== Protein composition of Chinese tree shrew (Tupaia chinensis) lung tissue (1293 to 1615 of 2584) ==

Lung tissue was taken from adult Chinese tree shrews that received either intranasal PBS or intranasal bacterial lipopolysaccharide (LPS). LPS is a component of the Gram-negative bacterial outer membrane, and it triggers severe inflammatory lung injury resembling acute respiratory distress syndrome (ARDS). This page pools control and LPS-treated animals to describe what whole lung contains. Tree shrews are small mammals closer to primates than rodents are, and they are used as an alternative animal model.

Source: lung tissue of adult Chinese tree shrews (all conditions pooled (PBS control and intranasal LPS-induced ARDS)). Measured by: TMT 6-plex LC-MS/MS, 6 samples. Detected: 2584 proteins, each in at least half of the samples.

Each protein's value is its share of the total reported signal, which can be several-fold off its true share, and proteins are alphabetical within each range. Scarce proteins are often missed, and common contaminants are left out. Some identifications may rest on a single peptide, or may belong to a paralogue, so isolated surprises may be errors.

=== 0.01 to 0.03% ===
gene,name
ADSS,Adenylosuccinate synthetase isozyme 2
APOA1BP,NAD(P)H-hydrate epimerase
EIF3D,Eukaryotic translation initiation factor 3 subunit D
EIF3J,Eukaryotic translation initiation factor 3 subunit J
GMPR,GMP reductase
OLA1,Obg-like ATPase 1
RBKS,Ribokinase
TREES_T100000005,Transcription elongation factor B polypeptide 1
TREES_T100000060,Heme oxygenase
TREES_T100000083,CREB-binding protein
TREES_T100000142,Translocon-associated protein subunit alpha
TREES_T100000243,Plasminogen activator inhibitor 2
TREES_T100000244,Serpin B10
TREES_T100000255,3-ketodihydrosphingosine reductase
TREES_T100000330,Transmembrane glycoprotein NMB
TREES_T100000619,Sphingomyelin phosphodiesterase 4
TREES_T100000688,Nucleolin
TREES_T100000911,Polyadenylate-binding protein
TREES_T100000913,Gap junction protein
TREES_T100001011,Leucine-rich repeat-containing protein 57
TREES_T100001046,Coatomer subunit gamma
TREES_T100001083,Glutathione S-transferase kappa 1
TREES_T100001168,cAMP-dependent protein kinase catalytic subunit alpha
TREES_T100001194,Calponin
TREES_T100001259,"Trans-2-enoyl-CoA reductase, mitochondrial"
TREES_T100001375,Ribulose-phosphate 3-epimerase
TREES_T100001386,Leucine-rich repeat-containing protein 8B
TREES_T100001410,55 kDa erythrocyte membrane protein
TREES_T100001478,5'-nucleotidase
TREES_T100001512,Interferon-induced very large GTPase 1
TREES_T100001628,Cadherin-13
TREES_T100001630,Cadherin-13
TREES_T100001677,Dipeptidase
TREES_T100001772,"Pyruvate dehydrogenase phosphatase regulatory subunit, mitochondrial"
TREES_T100001866,26S proteasome non-ATPase regulatory subunit 5
TREES_T100001920,Transmembrane BAX inhibitor motif-containing protein 1
TREES_T100001932,Phosphoglycerate mutase
TREES_T100001963,EGF-containing fibulin-like extracellular matrix protein 1
TREES_T100002014,von Willebrand factor A domain-containing protein 5A
TREES_T100002079,Xaa-Pro aminopeptidase 1
TREES_T100002136,Pulmonary surfactant-associated protein D
TREES_T100002374,Alanine aminotransferase 2
TREES_T100002421,Mitochondrial carnitine/acylcarnitine carrier protein
TREES_T100002637,Engulfment and cell motility protein 1
TREES_T100002737,Aquaporin-1
TREES_T100002787,Centrosomal protein of 112 kDa
TREES_T100002879,CCR4-NOT transcription complex subunit 1
TREES_T100002923,Metallothionein
TREES_T100002936,DNA-directed RNA polymerase II subunit RPB3
TREES_T100002958,Non-specific serine/threonine protein kinase
TREES_T100003027,Actin-related protein 3B
TREES_T100003323,Putative saccharopine dehydrogenase
TREES_T100003620,V-type proton ATPase subunit S1
TREES_T100003764,Solute carrier family 12 member 6
TREES_T100003771,SWI/SNF-related matrix-associated actin-dependent regulator of chromatin subfamily A member 5
TREES_T100003780,Tenascin
TREES_T100004025,Centromere-associated protein E
TREES_T100004052,Mitochondrial 2-oxoglutarate/malate carrier protein
TREES_T100004057,Arachidonate 15-lipoxygenase
TREES_T100004096,"RNA transcription, translation and transport factor protein"
TREES_T100004273,Dynamin-1
TREES_T100004287,Serine/threonine-protein phosphatase 2A activator
TREES_T100004312,Adenylate kinase isoenzyme 1
TREES_T100004313,Endoglin
TREES_T100004575,Sideroflexin-4
TREES_T100004654,Enhancer of mRNA-decapping protein 3
TREES_T100004710,Chitinase domain-containing protein 1
TREES_T100004813,Translin
TREES_T100004929,Sickle tail protein like protein
TREES_T100004963,LIM domain only protein 7
TREES_T100004972,Histone deacetylase complex subunit SAP18
TREES_T100004989,Ras-related protein Rab-15
TREES_T100005140,Aldo-keto reductase family 1 member B10
TREES_T100005142,Cytosolic carboxypeptidase 3
TREES_T100005240,Quinone oxidoreductase
TREES_T100005285,Integrin alpha-2
TREES_T100005292,Sorting nexin-18
TREES_T100005558,Gamma-glutamyltranspeptidase 1
TREES_T100005586,Amyloid beta A4 protein
TREES_T100005606,Ubiquitin-conjugating enzyme E2 L3
TREES_T100005759,Olfactomedin-like protein 1
TREES_T100005876,Beta-centractin
TREES_T100005894,Fumarylacetoacetate hydrolase domain-containing protein 2A
TREES_T100005970,Homeobox protein PKNOX1
TREES_T100006051,AP-3 complex subunit delta-1
TREES_T100006164,Fibronectin type-III domain-containing protein 3A
TREES_T100006199,Fibroleukin
TREES_T100006380,Complement component C8 beta chain
TREES_T100006383,Lipid phosphate phosphohydrolase 3
TREES_T100006415,Epidermal growth factor receptor substrate 15-like 1
TREES_T100006455,60S ribosomal protein L9
TREES_T100006527,PTB domain-containing engulfment adapter protein 1
TREES_T100006544,Nucleosome assembly protein 1-like 1
TREES_T100006552,Collagen alpha-2(V) chain
TREES_T100006724,60S ribosomal protein L6
TREES_T100006760,CB1 cannabinoid receptor-interacting protein 1
TREES_T100006761,Calcineurin subunit B type 1
TREES_T100006908,"Nascent polypeptide-associated complex subunit alpha, muscle-specific form"
TREES_T100006917,SWI/SNF complex subunit SMARCC2
TREES_T100006923,Tetraspanin
TREES_T100006954,Polysacc_synt_4 domain-containing protein
TREES_T100007135,Granzyme H
TREES_T100007148,Importin-4
TREES_T100007223,Phosphoenolpyruvate carboxykinase
TREES_T100007397,Nuclear protein localization protein 4 like protein
TREES_T100007418,Galectin-3-binding protein
TREES_T100007449,Peroxisomal acyl-coenzyme A oxidase 1
TREES_T100007455,Histone H3
TREES_T100007643,Putative G-protein coupled receptor 116
TREES_T100007819,N-acetylglucosamine-6-sulfatase
TREES_T100007867,60S ribosomal protein L17
TREES_T100007880,Neuropilin-1
TREES_T100007915,Cytoplasmic dynein 1 light intermediate chain 1
TREES_T100007924,Dolichyl-diphosphooligosaccharide--protein glycosyltransferase subunit STT3B
TREES_T100008038,Histone H2B
TREES_T100008117,Protein tyrosine phosphatase type IVA 1
TREES_T100008131,5'-3' exoribonuclease
TREES_T100008192,DCC-interacting protein 13-alpha
TREES_T100008247,Bleomycin hydrolase
TREES_T100008262,Guanine nucleotide-binding protein G(I)/G(S)/G(T) subunit beta-3
TREES_T100008358,Scavenger mRNA-decapping enzyme DcpS
TREES_T100008396,Beta-arrestin-1
TREES_T100008492,Rho guanine nucleotide exchange factor 17
TREES_T100008559,Ubiquitin-conjugating enzyme E2 variant 1
TREES_T100008583,SAM domain and HD domain-containing protein 1
TREES_T100008589,RNA-binding protein 39
TREES_T100008634,Charged multivesicular body protein 4b
TREES_T100008694,Calmodulin-binding transcription activator 1
TREES_T100008829,Phospholipase A(2)
TREES_T100008879,Mannan-binding lectin serine protease 2
TREES_T100008959,Multifunctional fusion protein
TREES_T100009052,Coiled-coil and C2 domain-containing protein 1B
TREES_T100009118,DnaJ like protein subfamily B member 14
TREES_T100009155,Poly [ADP-ribose] polymerase
TREES_T100009234,Ubiquitin-conjugating enzyme E2 N
TREES_T100009244,Calcium-transporting ATPase
TREES_T100009264,Methionine aminopeptidase
TREES_T100009337,Corticosteroid 11-beta-dehydrogenase isozyme 2
TREES_T100009353,UDP-N-acetylglucosamine--peptide N-acetylglucosaminyltransferase 110 kDa subunit
TREES_T100009403,Actin-related protein 2/3 complex subunit 5
TREES_T100009572,"Asparaginyl-tRNA synthetase, cytoplasmic"
TREES_T100009691,Differentially expressed in FDCP 6 like protein
TREES_T100009740,Dimethylaniline monooxygenase
TREES_T100009849,Rho guanine nucleotide exchange factor 26
TREES_T100009850,Neprilysin
TREES_T100009873,Prostaglandin G/H synthase 1
TREES_T100009906,Ras-related protein Rab-14
TREES_T100009921,Collectin-12
TREES_T100009938,Ubiquitin carboxyl-terminal hydrolase
TREES_T100009969,Ig lambda chain V-I region BL2
TREES_T100010039,Tight junction protein ZO-2
TREES_T100010094,Endoplasmic reticulum-Golgi intermediate compartment protein 1
TREES_T100010106,Sidoreflexin
TREES_T100010151,Vesicular integral-membrane protein VIP36
TREES_T100010226,"Trifunctional enzyme subunit beta, mitochondrial"
TREES_T100010232,Protegrin-2
TREES_T100010570,AT-rich interactive domain-containing protein 3C
TREES_T100011054,Vesicle transport through interaction with t-SNAREs like protein 1B
TREES_T100011085,Constitutive coactivator of PPAR-gamma-like protein 1
TREES_T100011099,Sodium/potassium-transporting ATPase subunit beta-3
TREES_T100011121,Telomerase protein component 1
TREES_T100011218,Mitochondrial-processing peptidase subunit alpha
TREES_T100011334,Eukaryotic peptide chain release factor subunit 1
TREES_T100011380,Synaptosomal-associated protein 23
TREES_T100011459,Cell adhesion molecule 4
TREES_T100011477,"Cytochrome c oxidase subunit 5B, mitochondrial"
TREES_T100011494,CD177 antigen
TREES_T100011511,Apolipoprotein C-IV
TREES_T100011513,Cleft lip and palate transmembrane protein 1
TREES_T100011611,"ADP-ribose pyrophosphatase, mitochondrial"
TREES_T100011628,"Citrate synthase, mitochondrial"
TREES_T100011719,"Succinate-semialdehyde dehydrogenase, mitochondrial"
TREES_T100011767,Methyltransferase-like 26
TREES_T100011794,E3 ubiquitin-protein ligase CHIP
TREES_T100011830,Putative N-acetylglucosamine-6-phosphate deacetylase
TREES_T100011837,Ankyrin-3
TREES_T100011854,"Transcription factor A, mitochondrial"
TREES_T100012225,Maleylacetoacetate isomerase
TREES_T100012227,Activator of 90 kDa heat shock protein ATPase like protein 1
TREES_T100012249,Erlin-1
TREES_T100012385,Lambda-crystallin like protein
TREES_T100012422,Trafficking protein particle complex subunit 11
TREES_T100012678,Kinesin light chain 2
TREES_T100012697,Peptidylprolyl isomerase
TREES_T100012737,RNA-binding protein 4B
TREES_T100012794,Mitogen-activated protein kinase
TREES_T100012801,Synaptosomal-associated protein 29
TREES_T100012923,Serine protease HTRA1
TREES_T100012928,"Short/branched chain specific acyl-CoA dehydrogenase, mitochondrial"
TREES_T100012971,Small nuclear ribonucleoprotein-associated protein
TREES_T100013000,Phosphatidylinositol-binding clathrin assembly protein
TREES_T100013035,Queuosine salvage protein
TREES_T100013088,Tetraspanin
TREES_T100013143,Hypoxanthine phosphoribosyltransferase
TREES_T100013267,Thy-1 membrane glycoprotein
TREES_T100013348,Myc box-dependent-interacting protein 1
TREES_T100013480,Integral membrane protein GPR137C
TREES_T100013521,Protein NDRG2
TREES_T100013532,Protein kinase C delta-binding protein
TREES_T100013597,CAD protein
TREES_T100013617,Protein phosphatase 1G
TREES_T100013699,Serine/threonine-protein phosphatase 2B catalytic subunit alpha isoform
TREES_T100013755,Methyltransferase-like protein 7A
TREES_T100013939,Multimerin-2
TREES_T100013981,Sortilin
TREES_T100014004,Fibronectin type III domain-containing protein 7
TREES_T100014143,Farnesyl pyrophosphate synthase
TREES_T100014294,Cytoskeleton-associated protein 5
TREES_T100014369,Sister chromatid cohesion protein PDS5 like protein B
TREES_T100014403,Serine/threonine-protein kinase VRK1
TREES_T100014500,Monoglyceride lipase
TREES_T100014602,Staphylococcal nuclease domain-containing protein 1
TREES_T100014629,Receptor expression-enhancing protein 5
TREES_T100014652,Vesicle transport protein USE1
TREES_T100014847,Kinesin light chain 4
TREES_T100015029,Membrane-associated progesterone receptor component 2
TREES_T100015050,Ubiquitin-conjugating enzyme E2 L3
TREES_T100015136,E3 ubiquitin/ISG15 ligase TRIM25
TREES_T100015202,Apoptosis regulator BAX
TREES_T100015347,Glycogen synthase kinase-3 beta
TREES_T100015353,Collagen alpha-1(I) chain
TREES_T100015558,Phosphomannomutase
TREES_T100015804,Sulfhydryl oxidase
TREES_T100015941,ADP/ATP translocase 2
TREES_T100015946,Tetraspanin
TREES_T100015953,Inorganic pyrophosphatase
TREES_T100016051,Elongation factor 1-delta
TREES_T100016101,Ras-related protein Rab-2A
TREES_T100016302,"1,5-anhydro-D-fructose reductase"
TREES_T100016338,Mitochondrial peptide methionine sulfoxide reductase
TREES_T100016519,STE20-like serine/threonine-protein kinase
TREES_T100016550,Dynamin-1-like protein
TREES_T100016561,"Methylcrotonoyl-CoA carboxylase beta chain, mitochondrial"
TREES_T100016780,40S ribosomal protein S27-like protein
TREES_T100016892,Dedicator of cytokinesis protein 1
TREES_T100016916,"Type I inositol-1,4,5-trisphosphate 5-phosphatase"
TREES_T100016980,Splicing factor 3A subunit 1
TREES_T100017289,N-myc-interactor
TREES_T100017309,Apoptosis inhibitor 5
TREES_T100017554,Reversion-inducing cysteine-rich protein with Kazal motif
TREES_T100017556,Clathrin light chain
TREES_T100017573,Tropomodulin-1
TREES_T100017794,Chloride intracellular channel protein 1
TREES_T100017956,Exportin-7
TREES_T100018026,Retinol-binding protein 1
TREES_T100018085,Proliferating cell nuclear antigen
TREES_T100018112,Nucleolar protein 56
TREES_T100018294,Sodium/potassium-transporting ATPase subunit alpha-2
TREES_T100018442,Ribosomal L1 domain-containing protein 1
TREES_T100018635,Dynein light chain
TREES_T100018655,Transmembrane protein 119
TREES_T100018692,Zinc finger protein basonuclin-1
TREES_T100018761,Chromodomain-helicase-DNA-binding protein 1
TREES_T100018878,Transmembrane emp24 domain-containing protein 4
TREES_T100018921,40S ribosomal protein S24
TREES_T100019054,Aminopeptidase
TREES_T100019067,Fragile X mental retardation protein 1 like protein
TREES_T100019076,40S ribosomal protein S28
TREES_T100019126,"Isoleucyl-tRNA synthetase, mitochondrial"
TREES_T100019319,AP-3 complex subunit beta-1
TREES_T100019376,Non-specific serine/threonine protein kinase
TREES_T100019444,Heme-binding protein 2
TREES_T100019496,Quinone oxidoreductase-like protein 1
TREES_T100019888,Protein transport protein Sec61 subunit beta
TREES_T100019964,Quinone oxidoreductase PIG3
TREES_T100019998,G-protein coupled receptor 84
TREES_T100020027,Coatomer subunit zeta-1
TREES_T100020087,ATP-dependent Clp protease proteolytic subunit
TREES_T100020102,Trafficking protein particle complex subunit 5
TREES_T100020163,Polypyrimidine tract-binding protein 1
TREES_T100020170,"Phospholipid hydroperoxide glutathione peroxidase, mitochondrial"
TREES_T100020220,Phospholipase D3
TREES_T100020226,Ras-related protein Rab-4B
TREES_T100020277,Collagen alpha-1(IV) chain
TREES_T100020355,Disheveled-associated activator of morphogenesis 1
TREES_T100020386,NADH dehydrogenase [ubiquinone] 1 beta subcomplex subunit 4
TREES_T100020489,Golgin subfamily A member 3
TREES_T100020558,Actin-related protein 2/3 complex subunit
TREES_T100020620,Serine/threonine-protein phosphatase 6 regulatory subunit 1
TREES_T100020632,BR serine/threonine-protein kinase 1
TREES_T100020801,"Procollagen-lysine,2-oxoglutarate 5-dioxygenase 3"
TREES_T100021002,Carboxypeptidase
TREES_T100021158,Retinal-specific ATP-binding cassette transporter
TREES_T100021217,"Cytochrome b-c1 complex subunit Rieske, mitochondrial"
TREES_T100021261,Sorting nexin-27
TREES_T100021286,Cathepsin S
TREES_T100021413,Proteasome subunit beta
TREES_T100021741,Lipoma-preferred partner
TREES_T100021874,UDP-glucose 4-epimerase
TREES_T100021946,Protein S100
TREES_T100022012,Defensin-5
TREES_T100022033,60S ribosomal protein L21
TREES_T100022055,Adiponectin
TREES_T100022060,Carboxypeptidase N subunit 2
Tube-DRB,MHC class II antigen

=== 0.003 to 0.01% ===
gene name,protein
TREES_T100003121,Nucleolar protein 58
TREES_T100003647,UDP-glucose 6-dehydrogenase
TREES_T100004082,Macrosialin
TREES_T100004265,Syntaxin-binding protein 1
TREES_T100004644,Leucine-rich repeat neuronal protein 4
TREES_T100005930,DnaJ like protein subfamily B member 2
TREES_T100006832,Echinoderm microtubule-associated protein-like 1
TREES_T100006971,Beta-hexosaminidase subunit beta
TREES_T100007456,Histone H3.3
TREES_T100008413,PCTP-like protein
TREES_T100008609,Eukaryotic translation initiation factor 2 subunit 2
TREES_T100009463,Vomeronasal type-2 receptor 26
TREES_T100010415,"Arf-GAP with SH3 domain, ANK repeat and PH domain-containing protein 2"
TREES_T100010712,Prenylcysteine oxidase-like protein
TREES_T100010786,HEAT repeat-containing protein 5A
TREES_T100011337,Cell division cycle protein 23 like protein
TREES_T100011463,"Protein ETHE1, mitochondrial"
TREES_T100012560,Retinoic acid-induced protein 3
TREES_T100013095,Lysozyme
TREES_T100013176,Actin-related protein 3
TREES_T100013637,Src kinase-associated phosphoprotein 2
TREES_T100014291,"Myosin-binding protein C, cardiac-type"
TREES_T100017791,U6 snRNA-associated Sm-like protein LSm2
TREES_T100018005,Claudin
TREES_T100018965,Zinc finger ZZ-type and EF-hand domain-containing protein 1
TREES_T100021185,Eukaryotic translation initiation factor 4 gamma 2
TREES_T100021258,Proteasome subunit beta
TREES_T100021926,Long-chain fatty acid transport protein 3